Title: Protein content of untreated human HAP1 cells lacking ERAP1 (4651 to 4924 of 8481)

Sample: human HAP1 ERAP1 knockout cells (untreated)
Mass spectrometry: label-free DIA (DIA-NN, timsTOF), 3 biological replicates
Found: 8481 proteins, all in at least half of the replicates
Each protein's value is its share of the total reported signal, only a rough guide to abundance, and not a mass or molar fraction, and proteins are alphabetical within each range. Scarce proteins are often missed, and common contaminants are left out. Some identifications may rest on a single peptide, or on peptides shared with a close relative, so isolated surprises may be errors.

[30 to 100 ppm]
ABCD1
ABHD16A
ACTR6
ACTR8
ADAM15
AGAP3
AGO1
AGPAT5
AGTPBP1
ALDH1A2
ALG2
ALMS1
AMMECR1
ANAPC2
ANKS1A
APTX
ARFGAP3
ARHGEF12
ARMC8
ASB3
ATAT1
ATE1
ATG101
ATG5
ATP1A3
ATP2B4
AVL9
BCKDHB
BEND3
BICD1
BID
BNIP1
BRAP
BRCA1
BRMS1
BRWD3
C19orf47
CAMK1D
CAMSAP1
CAMSAP3
CBARP
CBFB
CDAN1
CDCA3
CDK13
CDKN2A
CENPC
CHDH
CLN5
COG1
COG8
COLGALT2
COMTD1
CRAT
CRBN
CSRP1
CTCF
CTU1
CTU2
CXorf38
DDHD2
DDX11
DERPC
DIPK2A
DUS2
DYM
DYNLT3
EFHD1
EGLN1
EPN2
ERMP1
EXD2
EXTL3
FAM120C
FAM133B
FAM83D
FAT1
FBXW11
FEM1B
FIGNL1
FKBP15
FLVCR1
FYTTD1
GFOD1
GOLGA5
GPATCH8
GRIPAP1
GRN
GRPEL2
GSTCD
GTF2IRD2
HEXIM1
HID1
HIRA
HLA-H
HMGN3
HMOX1
HOXA10
HSPA12A
ICE2
IFI30
INF2
INTS10
IREB2
KANSL2
KAT5
KBTBD6
KCMF1
KDELR1
KDM1B
KDM5A
KYAT1
LAGE3
LAMB2
LENG8
LIAS
LIMCH1
LIPE
LXN
MACROH2A2
MAEA
MAGED1
MAN1B1
MAN2A1
MAP2K6
MAP4K2
MAU2
MCCC1
MED8
MEN1
MFSD10
Mgu
MICAL1
MICAL3
MID1
MPP2
MRC2
MRPL18
MRPL49
MT-ND1
MTRR
NAAA
NAV1
NCKIPSD
NCOA6
NCOR2
NDUFA11
NF2
NIPSNAP3A
NISCH
NMT2
NSMCE3
NSRP1
NUDT9
OSBPL6
OTUD4
PAN2
PARL
PASK
PBXIP1
PEDS1
PER3
PEX11B
PHPT1
PI4K2A
PIAS2
PIK3R2
PKP4
PLCH1
PLIN2
POLE2
POLR2J
PPM1F
PPP3CB
PSMG4
PTPN13
PWWP2A
PXN
R3HDM1
RAB24
RABL2A/RABL2B
RALB
RAMAC
RFX1
RFX7
RICTOR
RNF123
RNF25
RNF34
RPAP2
RREB1
RRN3
RTN4RL2
RXRB
SALL2
SALL3
SCFD2
SEC61A2
SESN2
SESTD1
SETMAR
SF3B4
SGF29
SH3GLB2
SHC1
SINHCAF
SIRT3
SLC11A2
SLC19A1
SLC30A7
SLC35F6
SLC38A2
SLC6A6
SLC9A6
SMG9
SMTN
SPAST
SPECC1
SPIRE1
SQOR
SSNA1
STX6
STXBP4
SUV39H2
SYNGR1
TAF5
TAOK2
TAP2
TBP
TES
TEX30
TFDP1
THNSL1
TMEM192
TMEM35A
TMSB15A/TMSB15B
TOLLIP
TOX4
TRAPPC9
TRIAP1
TRIM21
TRIM38
TRIM56
TRIT1
TRMT11
TTC19
TTC9C
TTL
TXNRD2
TYW5
UBP1
USP11
USP3
USP32
USP34
VWA8
WASHC2A
WBP4
WDR13
WDR54
WDR7
WRAP73
WWP2
ZBTB8OS
ZFAND1
ZMYM4
ZNF219
ZNF24
ZNF346
ZNF362
ZNF48
ZNF516
ZNF593
ZNF768